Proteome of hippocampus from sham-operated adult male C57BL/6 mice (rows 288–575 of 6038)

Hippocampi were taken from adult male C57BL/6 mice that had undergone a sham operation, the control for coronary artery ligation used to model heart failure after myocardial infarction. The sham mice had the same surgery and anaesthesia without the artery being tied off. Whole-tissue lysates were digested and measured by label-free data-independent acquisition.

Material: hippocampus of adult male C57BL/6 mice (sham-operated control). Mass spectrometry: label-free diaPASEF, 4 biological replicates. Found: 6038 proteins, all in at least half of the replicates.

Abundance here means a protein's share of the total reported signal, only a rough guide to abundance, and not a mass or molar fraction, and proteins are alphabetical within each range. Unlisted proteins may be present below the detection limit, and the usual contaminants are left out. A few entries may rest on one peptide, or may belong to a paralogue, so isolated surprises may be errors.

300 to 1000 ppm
- Aasdhppt
- Abat
- Acat1
- Actr2
- Actr3
- Add2
- Add3
- Ak1
- Akr1a1
- Aldh2
- Aldh5a1
- Aldh6a1
- Ank2
- Anks1b
- Anp32a
- Anxa5
- Anxa6
- Apoe
- Apoo
- Arglu1
- Arpc2
- Arpc3
- Arpp19
- Arrb1
- Asrgl1
- Atp5f1e
- Atp5mk
- Atp6v1d
- Atp6v1f
- Atp6v1h
- Bcat1
- Bdh1
- C1qbp
- Cadm3
- Cadps
- Cadps2
- Calcoco1
- Camkv
- Cand1
- Canx
- Cap2
- Capza2
- Capzb
- Cbr1
- Cct2
- Cct6a
- Cct8
- Cd180
- Cd47
- Cltb
- Cmpk1
- Cnrip1
- Cotl1
- Cox5a
- Cox5b
- Cox6b1
- Cox7c
- Cplx1
- Csrp1
- Cycs
- Cyfip1
- Cyfip2
- Cyrib
- Dbi
- Ddt
- Diras2
- Dlg4
- Dnah12
- Dnajc5
- Dnajc6
- Dnm1l
- Dpp10
- Dpp6
- Dpysl4
- Dstn
- Dync1h1
- Dync1li1
- Eef1d
- Eef1g
- Efhd2
- Ehd3
- Eif5a
- Epb41l1
- Epb41l3
- Esd
- Evi5
- Fabp3
- Fabp5
- Fh
- Fkbp1a
- Fus
- Fxyd6
- Gap43
- Glo1
- Gls
- Gmfb
- Gnb2
- Gnb4
- Gng12
- Gng2
- Gpd1
- Gprin1
- Grhpr
- Gria2
- Grin1
- Grk3
- Gsta4
- Gstp1
- H1-1
- Hadhb
- Hapln1
- Hbb-b2
- Hint1
- Hkdc1
- Hnrnpc
- Hnrnpd
- Hnrnph1
- Hnrnpu
- Homer1
- Hpcal1
- Hsp90b1
- Hspa12b
- Hspa4
- Hspa4l
- Hspa5
- Hspa9
- Hsph1
- Icam5
- Immt
- Impa1
- Ivd
- Kcnab2
- Kctd12
- Lasp1
- Lgi1
- Lztfl1
- Macf1
- Mag
- Map2k2
- Map6
- Mapre3
- Mobp
- mt-Nd3
- Mtatp8
- Mtch2
- Myo5a
- Napa
- Napg
- Naxe
- Ncam1
- Ndrg2
- Ndufa12
- Ndufa2
- Ndufa7
- Ndufa8
- Ndufa9
- Ndufb10
- Ndufb3
- Ndufb4
- Ndufb5
- Ndufb6
- Ndufc2
- Ndufs4
- Ndufs8
- Ndufv1
- Nfasc
- Nid1
- Nipsnap1
- Nme1
- Nme2
- Npepps
- Nploc4
- Ntm
- Ola1
- Omg
- Oplah
- Otogl
- Oxct1
- Oxr1
- Pabpc1
- Pacsin1
- Pafah1b2
- Palm
- Park7
- Pcbp1
- Pcmt1
- Pcp4
- Pde1a
- Pdxk
- Pfkp
- Pfn2
- Pgam2
- Pgm1
- Pgm2l1
- Pgrmc1
- Phb2
- Phgdh
- Phyhipl
- Picalm
- Plpp3
- Pnpla2
- Ppib
- Ppp2r1a
- Ppp3cb
- Ppp3r1
- Prdx1
- Prdx3
- Prkacb
- Prkcb
- Prrt2
- Psd3
- Psma5
- Psma6
- Psmb5
- Psmc2
- Psme1
- Ptma
- Ptms
- Ptpa
- Pura
- Pygm
- Qdpr
- Rab10
- Rab14
- Rab2a
- Rab6a
- Rac3
- Rack1
- Rap2c
- Rdx
- Rpl22
- Rplp0
- Rps14
- Rps16
- Rps18
- Rps25
- Rps3
- Rps4x
- Rps9
- Rpsa
- Rptn
- Rrn3
- Rtn4
- Rufy3
- Samm50
- Scamp5
- Scrn1
- Sdha
- Sdhb
- Septin3
- Septin7
- Septin8
- Sfxn3
- Sfxn5
- Sh3bgrl3
- Skp1
- Slc12a5
- Slc12a6
- Slc2a3
- Slc3a2
- Slc4a4
- Snca
- Spart
- Srp68
- Ss18l1
- St13
- Stmn2
- Stx1a
- Suz12
- Sv2b
- Syngap1
- Synpr
- Syt5
- Tagln3
- Taldo1
- Tkt
- Tmtc3
- Tom1l2
- Tpm1
- Tubb6
- Uba1
- Uqcrb
- Usp5
- Vim
- Vwa8
- Wdr7
- Ywhaq
- Zswim2